Protein content of cultured human T- and NK-cell lymphoma cell lines (rows 1–253 of 9120)

Thirty established cell lines derived from peripheral T-cell and NK-cell lymphomas were grown in culture and profiled at baseline, without drug treatment. Whole-cell lysates were digested and measured by label-free data-independent acquisition. The study was designed to relate each line's protein levels to its sensitivity to drugs used against blood cancers.

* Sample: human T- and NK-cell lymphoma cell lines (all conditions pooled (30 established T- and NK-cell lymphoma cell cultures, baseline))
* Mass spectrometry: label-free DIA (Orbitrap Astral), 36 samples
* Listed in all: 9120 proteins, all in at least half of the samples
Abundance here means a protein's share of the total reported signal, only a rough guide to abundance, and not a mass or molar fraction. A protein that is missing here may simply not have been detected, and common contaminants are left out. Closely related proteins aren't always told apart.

1. ACTB – Actin, cytoplasmic 1 — 2.6%
2. EEF1A1 – Elongation factor 1-alpha 1 — 1.4%
3. GAPDH – Glyceraldehyde-3-phosphate dehydrogenase — 1.1%
4. VIM – Vimentin — 0.88%
5. HSP90AB1 – Heat shock protein HSP 90-beta — 0.87%
6. LDHA – L-lactate dehydrogenase A chain — 0.82%
7. ENO1 – Alpha-enolase — 0.81%
8. PPIA – Peptidyl-prolyl cis-trans isomerase A — 0.77%
9. H1-4 – Histone H1.4 — 0.7%
10. PKM – Pyruvate kinase PKM — 0.59%
11. HSP90AA1 – Heat shock protein HSP 90-alpha — 0.53%
12. HSPA1A/HSPA1B – Heat shock 70 kDa protein 1A — 0.52%
13. CFL1 – Cofilin-1 — 0.51%
14. H2BC12/H2BC12L/H2BC5/… – Histone H2B type 1-K — 0.5%
15. TUBA1B – Tubulin alpha-1B chain — 0.5%
16. YWHAB – 14-3-3 protein beta/alpha — 0.49%
17. PFN1 – Profilin-1 — 0.48%
18. HSPA8 – Heat shock cognate 71 kDa protein — 0.46%
19. EEF2 – Elongation factor 2 — 0.45%
20. RPS27A – Ubiquitin-ribosomal protein eS31 fusion protein — 0.43%
21. TRAP1 – Heat shock protein 75 kDa, mitochondrial — 0.43%
22. LCP1 – Plastin-2 — 0.42%
23. RAN – GTP-binding nuclear protein Ran — 0.4%
24. HSPD1 – 60 kDa heat shock protein, mitochondrial — 0.4%
25. H1-5 – Histone H1.5 — 0.39%
26. ALDOA – Fructose-bisphosphate aldolase A — 0.38%
27. NME2 – Nucleoside diphosphate kinase B — 0.37%
28. FABP5 – Fatty acid-binding protein 5 — 0.36%
29. PTMA – Prothymosin alpha — 0.34%
30. TUBB4B – Tubulin beta-4B chain — 0.33%
31. H4C1 – Histone H4 — 0.33%
32. TUBB2A – Tubulin beta-2A chain — 0.33%
33. TMSB10 – Thymosin beta-10 — 0.32%
34. LDHB – L-lactate dehydrogenase B chain — 0.32%
35. RPS25 – Small ribosomal subunit protein eS25 — 0.3%
36. HADHB – Trifunctional enzyme subunit beta, mitochondrial — 0.26%
37. H2AC11/H2AC7/H2AC12/… – Histone H2A type 1 — 0.26%
38. RPLP2 – Large ribosomal subunit protein P2 — 0.25%
39. PGK1 – Phosphoglycerate kinase 1 — 0.24%
40. NCL – Nucleolin — 0.23%
41. SET – Protein SET — 0.23%
42. MDH2 – Malate dehydrogenase, mitochondrial — 0.23%
43. EIF5A – Eukaryotic translation initiation factor 5A-1 — 0.23%
44. TXN – Thioredoxin — 0.23%
45. RPL27A – Large ribosomal subunit protein uL15 — 0.22%
46. RDX – Radixin — 0.22%
47. EIF4A1 – Eukaryotic initiation factor 4A-I — 0.22%
48. PRDX1 – Peroxiredoxin-1 — 0.22%
49. RPSA – Small ribosomal subunit protein uS2 — 0.21%
50. HSPA5 – Endoplasmic reticulum chaperone BiP — 0.21%
51. EEF1B2 – Elongation factor 1-beta — 0.21%
52. NPM1 – Nucleophosmin — 0.21%
53. RPS18 – Small ribosomal subunit protein uS13 — 0.21%
54. RPS19 – Small ribosomal subunit protein eS19 — 0.2%
55. KRT8 – Keratin, type II cytoskeletal 8 — 0.2%
56. RPL7 – Large ribosomal subunit protein uL30 — 0.2%
57. PRKDC – DNA-dependent protein kinase catalytic subunit — 0.2%
58. HSPE1 – 10 kDa heat shock protein, mitochondrial — 0.2%
59. YWHAE – 14-3-3 protein epsilon — 0.2%
60. TUBB – Tubulin beta chain — 0.19%
61. PGAM1 – Phosphoglycerate mutase 1 — 0.19%
62. RPS16 – Small ribosomal subunit protein uS9 — 0.19%
63. CORO1A – Coronin-1A — 0.19%
64. RPS9 – Small ribosomal subunit protein uS4 — 0.19%
65. YWHAZ – 14-3-3 protein zeta/delta — 0.18%
66. CALR – Calreticulin — 0.18%
67. RPS8 – Small ribosomal subunit protein eS8 — 0.18%
68. STIP1 – Stress-induced-phosphoprotein 1 — 0.18%
69. HSP90AB2P – Putative heat shock protein HSP 90-beta 2 — 0.17%
70. PRDX6 – Peroxiredoxin-6 — 0.17%
71. HMGB1 – High mobility group protein B1 — 0.17%
72. TPI1 – Triosephosphate isomerase — 0.17%
73. CLIC1 – Chloride intracellular channel protein 1 — 0.17%
74. RPLP0 – Large ribosomal subunit protein uL10 — 0.16%
75. HNRNPK – Heterogeneous nuclear ribonucleoprotein K — 0.16%
76. RPL15 – Large ribosomal subunit protein eL15 — 0.16%
77. INA – Alpha-internexin — 0.16%
78. RPS12 – Small ribosomal subunit protein eS12 — 0.16%
79. RPS20 – Small ribosomal subunit protein uS10 — 0.16%
80. PCNA – Proliferating cell nuclear antigen — 0.16%
81. RPL12 – Large ribosomal subunit protein uL11 — 0.16%
82. HSPA9 – Stress-70 protein, mitochondrial — 0.16%
83. RPS2 – Small ribosomal subunit protein uS5 — 0.16%
84. RPS13 – Small ribosomal subunit protein uS15 — 0.16%
85. PDIA6 – Protein disulfide-isomerase A6 — 0.15%
86. RPL17 – Large ribosomal subunit protein uL22 — 0.15%
87. RPL18 – Large ribosomal subunit protein eL18 — 0.15%
88. RPL6 – Large ribosomal subunit protein eL6 — 0.15%
89. RPL26 – Large ribosomal subunit protein uL24 — 0.15%
90. CCT6A – T-complex protein 1 subunit zeta — 0.15%
91. STMN1 – Stathmin — 0.15%
92. PSME2 – Proteasome activator complex subunit 2 — 0.15%
93. EEF1G – Elongation factor 1-gamma — 0.15%
94. HSP90B1 – Endoplasmin — 0.15%
95. RPS3A – Small ribosomal subunit protein eS1 — 0.15%
96. RPL10A – Large ribosomal subunit protein uL1 — 0.15%
97. RPL23A – Large ribosomal subunit protein uL23 — 0.15%
98. RPS4X – Small ribosomal subunit protein eS4, X isoform — 0.15%
99. DUT – Deoxyuridine 5'-triphosphate nucleotidohydrolase, mitochondrial — 0.15%
100. LGALS1 – Galectin-1 — 0.15%
101. RPL4 – Large ribosomal subunit protein uL4 — 0.15%
102. ANP32B – Acidic leucine-rich nuclear phosphoprotein 32 family member B — 0.14%
103. C1QBP – Complement component 1 Q subcomponent-binding protein, mitochondrial — 0.14%
104. RPL7A – Large ribosomal subunit protein eL8 — 0.14%
105. RPS5 – Small ribosomal subunit protein uS7 — 0.14%
106. XRCC5 – X-ray repair cross-complementing protein 5 — 0.14%
107. RPS3 – Small ribosomal subunit protein uS3 — 0.14%
108. PCBP1 – Poly(rC)-binding protein 1 — 0.14%
109. CCT2 – T-complex protein 1 subunit beta — 0.14%
110. ANP32A – Acidic leucine-rich nuclear phosphoprotein 32 family member A — 0.14%
111. TAGLN2 – Transgelin-2 — 0.14%
112. RPL30 – Large ribosomal subunit protein eL30 — 0.14%
113. RPL27 – Large ribosomal subunit protein eL27 — 0.14%
114. PPIB – Peptidyl-prolyl cis-trans isomerase B — 0.14%
115. FAU – Ubiquitin-like FUBI-ribosomal protein eS30 fusion protein — 0.14%
116. RANBP1 – Ran-specific GTPase-activating protein — 0.14%
117. TUFM – Elongation factor Tu, mitochondrial — 0.14%
118. TCP1 – T-complex protein 1 subunit alpha — 0.14%
119. GPI – Glucose-6-phosphate isomerase — 0.13%
120. RPL31 – Large ribosomal subunit protein eL31 — 0.13%
121. PPA1 – Inorganic pyrophosphatase — 0.13%
122. CCT8 – T-complex protein 1 subunit theta — 0.13%
123. RPL13A – Large ribosomal subunit protein uL13 — 0.13%
124. CALM1/CALM2/CALM3 – Calmodulin-1 — 0.13%
125. S100A11 – Protein S100-A11 — 0.13%
126. PRDX3 – Thioredoxin-dependent peroxide reductase, mitochondrial — 0.13%
127. RPL19 – Large ribosomal subunit protein eL19 — 0.13%
128. TPM4 – Tropomyosin alpha-4 chain — 0.13%
129. RPS11 – Small ribosomal subunit protein uS17 — 0.13%
130. FLNA – Filamin-A — 0.13%
131. ENO2 – Gamma-enolase — 0.13%
132. ARF3 – ADP-ribosylation factor 3 — 0.13%
133. IMPDH2 – Inosine-5'-monophosphate dehydrogenase 2 — 0.13%
134. CCT5 – T-complex protein 1 subunit epsilon — 0.13%
135. RPS14 – Small ribosomal subunit protein uS11 — 0.12%
136. RPL14 – Large ribosomal subunit protein eL14 — 0.12%
137. XRCC6 – X-ray repair cross-complementing protein 6 — 0.12%
138. YBX1 – Y-box-binding protein 1 — 0.12%
139. CACYBP – Calcyclin-binding protein — 0.12%
140. PSME1 – Proteasome activator complex subunit 1 — 0.12%
141. HNRNPD – Heterogeneous nuclear ribonucleoprotein D0 — 0.12%
142. RPL9 – Large ribosomal subunit protein uL6 — 0.12%
143. HMGB2 – High mobility group protein B2 — 0.12%
144. ALDOC – Fructose-bisphosphate aldolase C — 0.12%
145. VCP – Transitional endoplasmic reticulum ATPase — 0.12%
146. RPS7 – Small ribosomal subunit protein eS7 — 0.11%
147. RPS28 – Small ribosomal subunit protein eS28 — 0.11%
148. AHCY – Adenosylhomocysteinase — 0.11%
149. RACK1 – Small ribosomal subunit protein RACK1 — 0.11%
150. RPL24 – Large ribosomal subunit protein eL24 — 0.11%
151. DHX9 – ATP-dependent RNA helicase A — 0.11%
152. RPL5 – Large ribosomal subunit protein uL18 — 0.11%
153. CCT4 – T-complex protein 1 subunit delta — 0.11%
154. WDCP – WD repeat and coiled-coil-containing protein — 0.11%
155. NME1 – Nucleoside diphosphate kinase A — 0.11%
156. HNRNPU – Heterogeneous nuclear ribonucleoprotein U — 0.11%
157. DDX5 – Probable ATP-dependent RNA helicase DDX5 — 0.11%
158. EEF1D – Elongation factor 1-delta — 0.1%
159. FUS – RNA-binding protein FUS — 0.1%
160. RPS21 – Small ribosomal subunit protein eS21 — 0.1%
161. SRI – Sorcin — 0.1%
162. PABPC1 – Polyadenylate-binding protein 1 — 0.1%
163. RPL11 – Large ribosomal subunit protein uL5 — 0.1%
164. AK2 – Adenylate kinase 2, mitochondrial — 0.1%
165. FASN – Fatty acid synthase — 0.1%
166. YWHAG – 14-3-3 protein gamma — 0.1%
167. HNRNPA2B1 – Heterogeneous nuclear ribonucleoproteins A2/B1 — 0.1%
168. RPL34 – Large ribosomal subunit protein eL34 — 0.1%
169. ST13 – Hsc70-interacting protein — 0.1%
170. HNRNPA1 – Heterogeneous nuclear ribonucleoprotein A1 — 0.1%
171. SSB – Lupus La protein — 0.099%
172. LRPPRC – Leucine-rich PPR motif-containing protein, mitochondrial — 0.098%
173. SERBP1 – SERPINE1 mRNA-binding protein 1 — 0.097%
174. GSTP1 – Glutathione S-transferase P — 0.097%
175. UBA1 – Ubiquitin-like modifier-activating enzyme 1 — 0.096%
176. SRSF1 – Serine/arginine-rich splicing factor 1 — 0.095%
177. TMSB4X – Thymosin beta-4 — 0.095%
178. NASP – Nuclear autoantigenic sperm protein — 0.094%
179. PAICS – Bifunctional phosphoribosylaminoimidazole carboxylase/phosphoribosylaminoimidazole succinocarboxamide synthetase — 0.094%
180. PA2G4 – Proliferation-associated protein 2G4 — 0.093%
181. RPL3 – Large ribosomal subunit protein uL3 — 0.093%
182. RPL13 – Large ribosomal subunit protein eL13 — 0.093%
183. DDX39B – Spliceosome RNA helicase DDX39B — 0.092%
184. CCT3 – T-complex protein 1 subunit gamma — 0.092%
185. EFTUD2 – 116 kDa U5 small nuclear ribonucleoprotein component — 0.092%
186. H3C1 – Histone H3.1 — 0.09%
187. SRSF3 – Serine/arginine-rich splicing factor 3 — 0.09%
188. OLA1 – Obg-like ATPase 1 — 0.089%
189. PGD – 6-phosphogluconate dehydrogenase, decarboxylating — 0.089%
190. DARS1 – Aspartate--tRNA ligase, cytoplasmic — 0.089%
191. MCM2 – DNA replication licensing factor MCM2 — 0.089%
192. RPS6 – Small ribosomal subunit protein eS6 — 0.089%
193. UBE2N – Ubiquitin-conjugating enzyme E2 N — 0.088%
194. P4HB – Protein disulfide-isomerase — 0.088%
195. HNRNPH1 – Heterogeneous nuclear ribonucleoprotein H — 0.088%
196. UBE2I – SUMO-conjugating enzyme UBC9 — 0.087%
197. PARK7 – Parkinson disease protein 7 — 0.087%
198. HSPA4 – Heat shock 70 kDa protein 4 — 0.086%
199. NACA – Nascent polypeptide-associated complex subunit alpha, muscle-specific form — 0.086%
200. RPL23 – Large ribosomal subunit protein uL14 — 0.085%
201. CAP1 – Adenylyl cyclase-associated protein 1 — 0.085%
202. NUDC – Nuclear migration protein nudC — 0.085%
203. RPL28 – Large ribosomal subunit protein eL28 — 0.085%
204. SYNCRIP – Heterogeneous nuclear ribonucleoprotein Q — 0.084%
205. NAP1L4 – Nucleosome assembly protein 1-like 4 — 0.084%
206. DBI – Acyl-CoA-binding protein — 0.084%
207. PEBP1 – Phosphatidylethanolamine-binding protein 1 — 0.083%
208. CAPZA1 – F-actin-capping protein subunit alpha-1 — 0.083%
209. ACTN4 – Alpha-actinin-4 — 0.082%
210. PCBP2 – Poly(rC)-binding protein 2 — 0.082%
211. RPL18A – Large ribosomal subunit protein eL20 — 0.082%
212. RPS10 – Small ribosomal subunit protein eS10 — 0.082%
213. ATIC – Bifunctional purine biosynthesis protein ATIC — 0.081%
214. TBCA – Tubulin-specific chaperone A — 0.081%
215. ARHGDIA – Rho GDP-dissociation inhibitor 1 — 0.081%
216. HSPH1 – Heat shock protein 105 kDa — 0.08%
217. CLTC – Clathrin heavy chain 1 — 0.08%
218. YWHAQ – 14-3-3 protein theta — 0.08%
219. SRSF4 – Serine/arginine-rich splicing factor 4 — 0.079%
220. RUVBL2 – RuvB-like 2 — 0.079%
221. WARS1 – Tryptophan--tRNA ligase, cytoplasmic — 0.079%
222. PTGES3 – Prostaglandin E synthase 3 — 0.079%
223. RPL38 – Large ribosomal subunit protein eL38 — 0.079%
224. RPL10 – Large ribosomal subunit protein uL16 — 0.079%
225. GLRX3 – Glutaredoxin-3 — 0.078%
226. CDC37 – Hsp90 co-chaperone Cdc37 — 0.078%
227. RPLP1 – Large ribosomal subunit protein P1 — 0.078%
228. PDIA3 – Protein disulfide-isomerase A3 — 0.077%
229. RPL8 – Large ribosomal subunit protein uL2 — 0.077%
230. CCT7 – T-complex protein 1 subunit eta — 0.077%
231. MDH1 – Malate dehydrogenase, cytoplasmic — 0.077%
232. GSTO1 – Glutathione S-transferase omega-1 — 0.077%
233. RHOA – Transforming protein RhoA — 0.076%
234. AHSA1 – Activator of 90 kDa heat shock protein ATPase homolog 1 — 0.076%
235. KATNAL2 – Katanin p60 ATPase-containing subunit A-like 2 — 0.076%
236. EZR – Ezrin — 0.075%
237. MTHFD1 – C-1-tetrahydrofolate synthase, cytoplasmic — 0.075%
238. SUMO2 – Small ubiquitin-related modifier 2 — 0.075%
239. CCT6B – T-complex protein 1 subunit zeta-2 — 0.075%
240. MCM3 – DNA replication licensing factor MCM3 — 0.075%
241. PPP2R1A – Serine/threonine-protein phosphatase 2A 65 kDa regulatory subunit A alpha isoform — 0.073%
242. TPT1 – Translationally-controlled tumor protein — 0.073%
243. CSE1L – Exportin-2 — 0.073%
244. PSMA1 – Proteasome subunit alpha type-1 — 0.073%
245. MIF – Macrophage migration inhibitory factor — 0.072%
246. RPS23 – Small ribosomal subunit protein uS12 — 0.072%
247. HINT1 – Adenosine 5'-monophosphoramidase HINT1 — 0.072%
248. KHDRBS1 – KH domain-containing, RNA-binding, signal transduction-associated protein 1 — 0.072%
249. EIF3C – Eukaryotic translation initiation factor 3 subunit C — 0.072%
250. WDR1 – WD repeat-containing protein 1 — 0.072%
251. PDIA4 – Protein disulfide-isomerase A4 — 0.072%
252. USP14 – Ubiquitin carboxyl-terminal hydrolase 14 — 0.072%
253. SHMT2 – Serine hydroxymethyltransferase, mitochondrial — 0.072%

Values are each protein's share of the total measured protein signal, not absolute amounts. The most abundant proteins are typical of fast-growing cultured cells: cytoplasmic actin, translation elongation factors, glycolytic enzymes (GAPDH, LDHA, ENO1, PKM, ALDOA, PGK1), chaperones of the HSP90 and HSP70 families, tubulins and linker and core histones. L-plastin (LCP1), an actin-bundling protein largely restricted to white blood cells, ranks high, in keeping with lymphoid origin. Because the lines are pooled, proteins expressed by only a few lines are diluted and rank lower than they would in any single line.